Human blood monocytes differentiated into M2 macrophages compared with fresh monocytes (1 to 275 of 826)

CD14+ monocytes from healthy blood donors were compared fresh and after differentiation in culture into M2 macrophages. M2 macrophages are the alternatively activated type linked to tissue repair, and in tumours to immune suppression.

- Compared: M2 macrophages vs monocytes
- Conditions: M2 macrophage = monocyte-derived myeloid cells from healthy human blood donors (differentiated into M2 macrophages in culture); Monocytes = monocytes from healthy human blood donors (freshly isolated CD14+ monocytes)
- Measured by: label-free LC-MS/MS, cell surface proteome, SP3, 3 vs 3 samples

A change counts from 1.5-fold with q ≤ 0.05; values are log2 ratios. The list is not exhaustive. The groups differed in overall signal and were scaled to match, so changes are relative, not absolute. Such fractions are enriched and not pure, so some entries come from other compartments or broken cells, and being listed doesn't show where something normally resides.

Of 2830 proteins compared, 414 were higher and 412 lower in “M2 macrophage” than in “Monocytes”.

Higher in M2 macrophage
- TGM2 (Protein-glutamine gamma-glutamyltransferase 2)	+8.5, 3/3 agree
- TFRC (Transferrin receptor protein 1)	+7.9, 3/3 agree
- FABP4 (Fatty acid-binding protein, adipocyte)	+7.5, 3/3 agree
- CYP27A1 (Sterol 26-hydroxylase, mitochondrial)	+7.3, 3/3 agree
- MRC1 (Macrophage mannose receptor 1)	+7.3, 3/3 agree
- MAOA (Amine oxidase [flavin-containing] A)	+6.7, 3/3 agree
- GPNMB (Transmembrane glycoprotein NMB)	+6.4, 2/2 agree
- CD9 (CD9 antigen)	+5.8, 2/2 agree
- PALLD (Palladin)	+5.5, 3/3 agree
- TNS3 (Tensin-3)	+5.1, 3/3 agree
- PI4K2A (Phosphatidylinositol 4-kinase type 2-alpha)	+5.1, 3/3 agree
- MYO1E (Unconventional myosin-Ie)	+4.6, 3/3 agree
- TRPV2 (Transient receptor potential cation channel subfamily V member 2)	+4.5, 3/3 agree
- NES (Nestin)	+4.5, 3/3 agree
- NCEH1 (Neutral cholesterol ester hydrolase 1)	+4.4, 3/3 agree
- ACE (Angiotensin-converting enzyme)	+4.3, 3/3 agree
- FABP3 (Fatty acid-binding protein, heart)	+4.2, 2/2 agree
- CSTB (Cystatin-B)	+4.1, 3/3 agree
- IL1RN (Interleukin-1 receptor antagonist protein)	+4.0, 2/2 agree
- HLA-DPB1 (HLA class II histocompatibility antigen, DP beta 1 chain)	+4.0, 3/3 agree
- LMNA (Prelamin-A/C)	+3.9, 3/3 agree
- LIPA (Lysosomal acid lipase/cholesteryl ester hydrolase)	+3.8, 2/2 agree
- LGALS3 (Galectin-3)	+3.7, 3/3 agree
- ALDH1A1 (Aldehyde dehydrogenase 1A1)	+3.6, 3/3 agree
- ICAM1 (Intercellular adhesion molecule 1)	+3.6, 2/2 agree
- GLS (Glutaminase kidney isoform, mitochondrial)	+3.6, 3/3 agree
- GCLC (Glutamate--cysteine ligase catalytic subunit)	+3.6, 3/3 agree
- APOL2 (Apolipoprotein L2)	+3.6, 3/3 agree
- TUBB6 (Tubulin beta-6 chain)	+3.5, 3/3 agree
- GBA1 (Lysosomal acid glucosylceramidase)	+3.5, 3/3 agree
- ACOT2 (Acyl-coenzyme A thioesterase 2, mitochondrial)	+3.5, 3/3 agree
- ACOT7 (Cytosolic acyl coenzyme A thioester hydrolase)	+3.5, 3/3 agree
- CALU (Calumenin)	+3.4, 2/2 agree
- PCM1 (Pericentriolar material 1 protein)	+3.4, 3/3 agree
- EPB41L2 (Band 4.1-like protein 2)	+3.4, 3/3 agree
- SPAG9 (C-Jun-amino-terminal kinase-interacting protein 4)	+3.3, 3/3 agree
- FTL (Ferritin light chain)	+3.3, 3/3 agree
- SCARB2 (Lysosome membrane protein 2)	+3.3, 3/3 agree
- ITPR1 (Inositol 1,4,5-trisphosphate-gated calcium channel ITPR1)	+3.3, 3/3 agree
- CPM (Carboxypeptidase M)	+3.2, 3/3 agree
- INF2 (Inverted formin-2)	+3.2, 3/3 agree
- SOD2 (Superoxide dismutase [Mn], mitochondrial)	+3.1, 3/3 agree
- EVL (Ena/VASP-like protein)	+3.1, 3/3 agree
- PLD3 (5'-3' exonuclease PLD3)	+3.1, 3/3 agree
- ATOX1 (Copper transport protein ATOX1)	+3.1, 3/3 agree
- KYNU (Kynureninase)	+3.1, 3/3 agree
- FABP5 (Fatty acid-binding protein 5)	+3.1, 3/3 agree
- HLA-DQB1 (HLA class II histocompatibility antigen, DQ beta 1 chain)	+3.1, 3/3 agree
- PC (Pyruvate carboxylase, mitochondrial)	+3.0, 2/2 agree
- FUCA1 (Tissue alpha-L-fucosidase)	+3.0, 3/3 agree
- GM2A (Ganglioside GM2 activator)	+3.0, 3/3 agree
- MACF1 (Microtubule actin crosslinking factor 1)	+2.9, 3/3 agree
- MARCKS (Myristoylated alanine-rich C-kinase substrate)	+2.9, 3/3 agree
- GOLGB1 (Golgin subfamily B member 1)	+2.9, 3/3 agree
- ABHD12 (Lysophosphatidylserine lipase ABHD12)	+2.8, 2/2 agree
- H6PD (GDH/6PGL endoplasmic bifunctional protein)	+2.8, 3/3 agree
- HLA-DRA (HLA class II histocompatibility antigen, DR alpha chain)	+2.8, 3/3 agree
- ASPH (Aspartyl/asparaginyl beta-hydroxylase)	+2.7, 3/3 agree
- FTH1 (Ferritin heavy chain)	+2.7, 3/3 agree
- TXLNA (Alpha-taxilin)	+2.7, 2/2 agree
- GLA (Alpha-galactosidase A)	+2.7, 2/2 agree
- GALM (Galactose mutarotase)	+2.7, 3/3 agree
- CTSD (Cathepsin D)	+2.7, 3/3 agree
- CAMK2D (Calcium/calmodulin-dependent protein kinase type II subunit delta)	+2.6, 3/3 agree
- RFTN1 (Raftlin)	+2.6, 2/2 agree
- ATP6V0A1 (V-type proton ATPase 116 kDa subunit a 1)	+2.6, 3/3 agree
- PNPLA6 (Patatin-like phospholipase domain-containing protein 6)	+2.5, 3/3 agree
- NPC1 (NPC intracellular cholesterol transporter 1)	+2.5, 2/2 agree
- LGALS9 (Galectin-9)	+2.5, 3/3 agree
- BCAP31 (B-cell receptor-associated protein 31)	+2.5, 3/3 agree
- VAT1 (Synaptic vesicle membrane protein VAT-1 homolog)	+2.5, 3/3 agree
- CA2 (Carbonic anhydrase 2)	+2.5, 3/3 agree
- UBAP2L (Ubiquitin-associated protein 2-like)	+2.5, 3/3 agree
- HLA-DRB1 (HLA class II histocompatibility antigen, DRB1 beta chain)	+2.5, 3/3 agree
- MYO5A (Unconventional myosin-Va)	+2.4, 3/3 agree
- ARHGAP18 (Rho GTPase-activating protein 18)	+2.4, 3/3 agree
- AK4 (Adenylate kinase 4, mitochondrial)	+2.4, 3/3 agree
- EPHX1 (Epoxide hydrolase 1)	+2.4, 3/3 agree
- PABPC4 (Polyadenylate-binding protein 4)	+2.4, 2/2 agree
- CTNNA1 (Catenin alpha-1)	+2.4, 2/2 agree
- TWF1 (Twinfilin-1)	+2.3, 2/2 agree
- FBP1 (Fructose-1,6-bisphosphatase 1)	+2.3, 3/3 agree
- NUCB1 (Nucleobindin-1)	+2.3, 3/3 agree
- AMPD3 (AMP deaminase 3)	+2.3, 2/2 agree
- MAP7D1 (MAP7 domain-containing protein 1)	+2.3, 3/3 agree
- NLN (Neurolysin, mitochondrial)	+2.3, 3/3 agree
- NUFIP2 (FMR1-interacting protein NUFIP2)	+2.3, 3/3 agree
- APOE (Apolipoprotein E)	+2.3, 3/3 agree
- LSS (Lanosterol synthase)	+2.3, 2/2 agree
- AAK1 (AP2-associated protein kinase 1)	+2.3, 2/2 agree
- IFI30 (Gamma-interferon-inducible lysosomal thiol reductase)	+2.2, 3/3 agree
- WDFY4 (WD repeat- and FYVE domain-containing protein 4)	+2.2, 3/3 agree
- SUMF2 (Inactive C-alpha-formylglycine-generating enzyme 2)	+2.2, 3/3 agree
- PLOD3 (Multifunctional procollagen lysine hydroxylase and glycosyltransferase LH3)	+2.2, 3/3 agree
- ITGAX (Integrin alpha-X)	+2.2, 3/3 agree
- ACOX1 (Peroxisomal acyl-coenzyme A oxidase 1)	+2.1, 2/2 agree
- RDH11 (Retinol dehydrogenase 11)	+2.1, 3/3 agree
- MPP1 (55 kDa erythrocyte membrane protein)	+2.1, 3/3 agree
- EML4 (Echinoderm microtubule-associated protein-like 4)	+2.1, 3/3 agree
- UAP1L1 (UDP-N-acetylhexosamine pyrophosphorylase-like protein 1)	+2.1, 3/3 agree
- HSPH1 (Heat shock protein 105 kDa)	+2.1, 3/3 agree
- PDLIM5 (PDZ and LIM domain protein 5)	+2.1, 3/3 agree
- PPT1 (Palmitoyl-protein thioesterase 1)	+2.0, 3/3 agree
- CAPG (Macrophage-capping protein)	+2.0, 3/3 agree
- PRDX1 (Peroxiredoxin-1)	+2.0, 3/3 agree
- TAX1BP3 (Tax1-binding protein 3)	+2.0, 2/2 agree
- RMDN3 (Regulator of microtubule dynamics protein 3)	+2.0, 2/2 agree
- CTSB (Cathepsin B)	+2.0, 3/3 agree
- CORO1B (Coronin-1B)	+2.0, 3/3 agree
- RDX (Radixin)	+2.0, 3/3 agree
- DBI (Acyl-CoA-binding protein)	+2.0, 3/3 agree
- MYOF (Myoferlin)	+2.0, 3/3 agree
- SGPL1 (Sphingosine-1-phosphate lyase 1)	+1.9, 3/3 agree
- PSMB5 (Proteasome subunit beta type-5)	+1.9, 3/3 agree
- LPXN (Leupaxin)	+1.9, 3/3 agree
- ACO1 (Cytoplasmic aconitate hydratase)	+1.9, 3/3 agree
- ACOT13 (Acyl-coenzyme A thioesterase 13)	+1.9, 3/3 agree
- FSCN1 (Fascin)	+1.9, 3/3 agree
- DPP9 (Dipeptidyl peptidase 9)	+1.9, 3/3 agree
- PBDC1 (Protein PBDC1)	+1.9, 3/3 agree
- RABGGTA (Geranylgeranyl transferase type-2 subunit alpha)	+1.9, 3/3 agree
- SLC25A13 (Electrogenic aspartate/glutamate antiporter SLC25A13, mitochondrial)	+1.9, 3/3 agree
- G6PD (Glucose-6-phosphate 1-dehydrogenase)	+1.9, 3/3 agree
- GALE (UDP-glucose 4-epimerase)	+1.9, 2/2 agree
- VWA5A (von Willebrand factor A domain-containing protein 5A)	+1.9, 3/3 agree
- PAIP1 (Polyadenylate-binding protein-interacting protein 1)	+1.8, 2/2 agree
- TP53I3 (Quinone oxidoreductase PIG3)	+1.8, 2/2 agree
- RAB1A (Ras-related protein Rab-1A)	+1.8, 3/3 agree
- UGDH (UDP-glucose 6-dehydrogenase)	+1.8, 3/3 agree
- GFPT1 (Glutamine--fructose-6-phosphate aminotransferase [isomerizing] 1)	+1.8, 3/3 agree
- MAP4 (Microtubule-associated protein 4)	+1.8, 3/3 agree
- HSD17B4 (Peroxisomal multifunctional enzyme type 2)	+1.8, 3/3 agree
- TXNRD1 (Thioredoxin reductase 1, cytoplasmic)	+1.8, 3/3 agree
- GNS (N-acetylglucosamine-6-sulfatase)	+1.8, 3/3 agree
- ATP6AP2 (Renin receptor)	+1.8, 2/2 agree
- ERGIC1 (Endoplasmic reticulum-Golgi intermediate compartment protein 1)	+1.8, 3/3 agree
- P4HA1 (Prolyl 4-hydroxylase subunit alpha-1)	+1.8, 3/3 agree
- HLA-A (HLA class I histocompatibility antigen, A alpha chain)	+1.8, 3/3 agree

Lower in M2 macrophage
- MPO (Myeloperoxidase)	-8.8, 3/3 agree
- CTSG (Cathepsin G)	-8.6, 2/2 agree
- PADI4 (Protein-arginine deiminase type-4)	-8.0, 2/2 agree
- LYZ (Lysozyme C)	-6.1, 3/3 agree
- TLR2 (Toll-like receptor 2)	-5.5, 2/2 agree
- SERPINB10 (Serpin B10)	-4.9, 3/3 agree
- CD14 (Monocyte differentiation antigen CD14)	-4.8, 3/3 agree
- MIB1 (E3 ubiquitin-protein ligase MIB1)	-4.6, 3/3 agree
- FN1 (Fibronectin)	-4.2, 3/3 agree
- ALOX5 (Polyunsaturated fatty acid 5-lipoxygenase)	-4.1, 2/2 agree
- SERPINA3 (Alpha-1-antichymotrypsin)	-3.8, 3/3 agree
- IGFBP2 (Insulin-like growth factor-binding protein 2)	-3.7, 3/3 agree
- SERPINB2 (Plasminogen activator inhibitor 2)	-3.5, 3/3 agree
- DNAJC9 (DnaJ homolog subfamily C member 9)	-3.4, 3/3 agree
- GCA (Grancalcin)	-3.3, 3/3 agree
- S100A8 (Protein S100-A8)	-3.3, 3/3 agree
- RBP7 (Retinoid-binding protein 7)	-3.2, 2/2 agree
- STING1 (Stimulator of interferon genes protein)	-3.2, 3/3 agree
- HMGB2 (High mobility group protein B2)	-3.1, 3/3 agree
- RAB3D (Ras-related protein Rab-3D)	-3.0, 3/3 agree
- RAB44 (Ras-related protein Rab-44)	-3.0, 2/2 agree
- ICAM3 (Intercellular adhesion molecule 3)	-3.0, 2/2 agree
- NUTF2 (Nuclear transport factor 2)	-2.9, 2/2 agree
- RAB27A (Ras-related protein Rab-27A)	-2.9, 3/3 agree
- GIMAP8 (GTPase IMAP family member 8)	-2.9, 2/2 agree
- FEN1 (Flap endonuclease 1)	-2.9, 3/3 agree
- MNDA (Myeloid cell nuclear differentiation antigen)	-2.8, 3/3 agree
- GIMAP1 (GTPase IMAP family member 1)	-2.8, 3/3 agree
- SELENOH (Selenoprotein H)	-2.7, 3/3 agree
- SUN2 (SUN domain-containing protein 2)	-2.7, 3/3 agree
- RFC3 (Replication factor C subunit 3)	-2.7, 2/2 agree
- NAIP (Baculoviral IAP repeat-containing protein 1)	-2.7, 3/3 agree
- H1-10 (Histone H1.10)	-2.6, 3/3 agree
- SULT1A4/SULT1A3 (Sulfotransferase 1A4)	-2.6, 3/3 agree
- APAF1 (Apoptotic protease-activating factor 1)	-2.6, 3/3 agree
- RNASEH2A (Ribonuclease H2 subunit A)	-2.5, 2/2 agree
- LRRK2 (Leucine-rich repeat serine/threonine-protein kinase 2)	-2.5, 2/2 agree
- PADI2 (Protein-arginine deiminase type-2)	-2.5, 3/3 agree
- LRRK1 (Leucine-rich repeat serine/threonine-protein kinase 1)	-2.5, 3/3 agree
- MCM6 (DNA replication licensing factor MCM6)	-2.5, 2/2 agree
- GGH (Gamma-glutamyl hydrolase)	-2.5, 3/3 agree
- MCM3 (DNA replication licensing factor MCM3)	-2.5, 2/2 agree
- LMNB1 (Lamin-B1)	-2.4, 3/3 agree
- FES (Tyrosine-protein kinase Fes/Fps)	-2.4, 3/3 agree
- PHGDH (D-3-phosphoglycerate dehydrogenase)	-2.4, 3/3 agree
- SMCHD1 (Structural maintenance of chromosomes flexible hinge domain-containing protein 1)	-2.4, 3/3 agree
- RCSD1 (CapZ-interacting protein)	-2.4, 3/3 agree
- SULT1A1 (Sulfotransferase 1A1)	-2.4, 3/3 agree
- S100A9 (Protein S100-A9)	-2.3, 3/3 agree
- SMARCC1 (SWI/SNF complex subunit SMARCC1)	-2.3, 2/2 agree
- H2BC13/H2BC14/H2BC15/… (Histone H2B type 1-L)	-2.3, 3/3 agree
- H1-5 (Histone H1.5)	-2.3, 3/3 agree
- H2AZ2/H2AZ1 (Histone H2A.V)	-2.3, 3/3 agree
- TNFAIP8 (Tumor necrosis factor alpha-induced protein 8)	-2.3, 3/3 agree
- NHERF1 (Na(+)/H(+) exchange regulatory cofactor NHE-RF1)	-2.3, 3/3 agree
- ARHGAP45 (Rho GTPase-activating protein 45)	-2.3, 3/3 agree
- SIN3A (Paired amphipathic helix protein Sin3a)	-2.3, 2/2 agree
- IMPA2 (Inositol monophosphatase 2)	-2.2, 2/2 agree
- TSNAX (Translin-associated protein X)	-2.2, 3/3 agree
- NASP (Nuclear autoantigenic sperm protein)	-2.2, 3/3 agree
- VRK1 (Serine/threonine-protein kinase VRK1)	-2.2, 3/3 agree
- ANP32B (Acidic leucine-rich nuclear phosphoprotein 32 family member B)	-2.2, 3/3 agree
- RIN3 (Ras and Rab interactor 3)	-2.2, 3/3 agree
- NUCB2 (Nucleobindin-2)	-2.1, 3/3 agree
- SHOC2 (Leucine-rich repeat protein SHOC-2)	-2.1, 3/3 agree
- COX5A (Cytochrome c oxidase subunit 5A, mitochondrial)	-2.1, 3/3 agree
- SYNE3 (Nesprin-3)	-2.1, 3/3 agree
- IRF2BP2 (Interferon regulatory factor 2-binding protein 2)	-2.1, 3/3 agree
- RPA2 (Replication protein A 32 kDa subunit)	-2.1, 3/3 agree
- TMPO (Lamina-associated polypeptide 2, isoform alpha)	-2.1, 3/3 agree
- EIF3M (Eukaryotic translation initiation factor 3 subunit M)	-2.1, 3/3 agree
- H2AC14/H2AC12/H2AJ/… (Histone H2A type 1-J)	-2.0, 3/3 agree
- STMN1 (Stathmin)	-2.0, 3/3 agree
- MYO1G (Unconventional myosin-Ig)	-2.0, 3/3 agree
- RAD21 (Double-strand-break repair protein rad21 homolog)	-2.0, 2/2 agree
- GIMAP5 (GTPase IMAP family member 5)	-2.0, 3/3 agree
- RNASEH2B (Ribonuclease H2 subunit B)	-2.0, 2/2 agree
- TSPO (Translocator protein)	-2.0, 3/3 agree
- DPYD (Dihydropyrimidine dehydrogenase [NADP(+)])	-2.0, 3/3 agree
- CORO1A (Coronin-1A)	-2.0, 3/3 agree
- ALOX5AP (Arachidonate 5-lipoxygenase-activating protein)	-2.0, 3/3 agree
- TNFAIP8L2 (Tumor necrosis factor alpha-induced protein 8-like protein 2)	-2.0, 3/3 agree
- SERPINB1 (Leukocyte elastase inhibitor)	-1.9, 3/3 agree
- ADD3 (Gamma-adducin)	-1.9, 3/3 agree
- BST1 (ADP-ribosyl cyclase/cyclic ADP-ribose hydrolase 2)	-1.9, 2/2 agree
- PUDP (Pseudouridine-5'-phosphatase)	-1.9, 3/3 agree
- SRSF10 (Serine/arginine-rich splicing factor 10)	-1.9, 2/2 agree
- RANBP6 (Ran-binding protein 6)	-1.9, 2/2 agree
- HDHD5 (Haloacid dehalogenase-like hydrolase domain-containing 5)	-1.9, 3/3 agree
- PCNA (Proliferating cell nuclear antigen)	-1.9, 3/3 agree
- DRAP1 (Dr1-associated corepressor)	-1.9, 3/3 agree
- H1-0 (Histone H1.0)	-1.9, 3/3 agree
- NAAA (N-acylethanolamine-hydrolyzing acid amidase)	-1.8, 3/3 agree
- USP3 (Ubiquitin carboxyl-terminal hydrolase 3)	-1.8, 3/3 agree
- HADH (Hydroxyacyl-coenzyme A dehydrogenase, mitochondrial)	-1.8, 3/3 agree
- APOBEC3A/APOBEC3B (DNA dC->dU-editing enzyme APOBEC-3A)	-1.8, 2/2 agree
- SMC1A (Structural maintenance of chromosomes protein 1A)	-1.8, 3/3 agree
- DCK (Deoxycytidine kinase)	-1.8, 3/3 agree
- RCC2 (Protein RCC2)	-1.8, 3/3 agree
- NUP85 (Nuclear pore complex protein Nup85)	-1.8, 2/2 agree
- H0YIV9 (Glutamyl-tRNA(Gln) amidotransferase subunit C, mitochondrial)	-1.8, 2/2 agree
- SH3KBP1 (SH3 domain-containing kinase-binding protein 1)	-1.8, 3/3 agree
- BIN2 (Bridging integrator 2)	-1.8, 3/3 agree
- PDS5B (Sister chromatid cohesion protein PDS5 homolog B)	-1.8, 3/3 agree
- ADA2 (Adenosine deaminase 2)	-1.8, 3/3 agree
- SMC3 (Structural maintenance of chromosomes protein 3)	-1.8, 3/3 agree
- LRRC25 (Leucine-rich repeat-containing protein 25)	-1.8, 3/3 agree
- SERPINB8 (Serpin B8)	-1.8, 3/3 agree
- PSTPIP2 (Proline-serine-threonine phosphatase-interacting protein 2)	-1.8, 3/3 agree
- KIF20B (Kinesin-like protein KIF20B)	-1.7, 2/2 agree
- MRPS27 (Small ribosomal subunit protein mS27)	-1.7, 3/3 agree
- TAF15 (TATA-binding protein-associated factor 2N)	-1.7, 3/3 agree
- CBX1 (Chromobox protein homolog 1)	-1.7, 2/2 agree
- DEF6 (Differentially expressed in FDCP 6 homolog)	-1.7, 3/3 agree
- H2BC21/H2BC3/H2BC17/… (Histone H2B type 2-E)	-1.7, 2/2 agree
- CPSF6 (Cleavage and polyadenylation specificity factor subunit 6)	-1.7, 3/3 agree
- LBR (Delta(14)-sterol reductase LBR)	-1.7, 3/3 agree
- ASRGL1 (Isoaspartyl peptidase/L-asparaginase)	-1.7, 2/2 agree
- SNRPD3 (Small nuclear ribonucleoprotein Sm D3)	-1.7, 3/3 agree
- SNRPD1 (Small nuclear ribonucleoprotein Sm D1)	-1.7, 3/3 agree
- ARHGAP9 (Rho GTPase-activating protein 9)	-1.7, 3/3 agree
- DYSF (Dysferlin)	-1.7, 3/3 agree
- NUCKS1 (Nuclear ubiquitous casein and cyclin-dependent kinase substrate 1)	-1.7, 3/3 agree
- RAB24 (Ras-related protein Rab-24)	-1.6, 2/2 agree
- SPAG7 (Sperm-associated antigen 7)	-1.6, 2/2 agree
- HMGB3 (High mobility group protein B3)	-1.6, 3/3 agree
- CRLF3 (Cytokine receptor-like factor 3)	-1.6, 3/3 agree
- HNRNPD (Heterogeneous nuclear ribonucleoprotein D0)	-1.6, 3/3 agree
- PDP1 ([Pyruvate dehydrogenase [acetyl-transferring]]-phosphatase 1, mitochondrial)	-1.6, 2/2 agree
- COL6A1 (Collagen alpha-1(VI) chain)	-1.6, 3/3 agree
- COTL1 (Coactosin-like protein)	-1.6, 3/3 agree
- SNRPN/SNRPB (Small nuclear ribonucleoprotein-associated protein N)	-1.6, 3/3 agree
- VSIR (V-type immunoglobulin domain-containing suppressor of T-cell activation)	-1.6, 2/2 agree
- NBEAL2 (Neurobeachin-like protein 2)	-1.6, 3/3 agree
- MGST3 (Glutathione S-transferase 3, mitochondrial)	-1.6, 3/3 agree
- DNMT1 (DNA (cytosine-5)-methyltransferase 1)	-1.6, 2/2 agree
- KDM3B (Lysine-specific demethylase 3B)	-1.6, 2/2 agree

Rising proteins include the mannose receptor MRC1, TGM2, FABP4, GPNMB, CD9 and lysosomal acid lipase, which fit alternatively activated, lipid-handling macrophages. Monocyte and granule proteins (myeloperoxidase, cathepsin G, PADI4, lysozyme, CD14, S100A8) fall. Most of the change is shared with the other monocyte-derived cell types, so it mainly reflects differentiation in culture compared with fresh cells.